## I79_006206 (ADP/ATP translocase) in Cricetulus griseus [G3H777]

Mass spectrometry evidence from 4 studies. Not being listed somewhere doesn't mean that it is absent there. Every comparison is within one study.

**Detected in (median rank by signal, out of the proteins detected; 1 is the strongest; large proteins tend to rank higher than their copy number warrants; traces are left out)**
- CHO-K1GS cells	#14 of 4700 (1 study)
- CHO-K1 cells	#72 of 4200 (2 studies, 68 to 75)

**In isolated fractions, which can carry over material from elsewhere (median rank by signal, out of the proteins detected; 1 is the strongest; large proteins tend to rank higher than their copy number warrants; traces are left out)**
- CHO cells, subcellular fractions pooled	#260 of 4600 (1 study)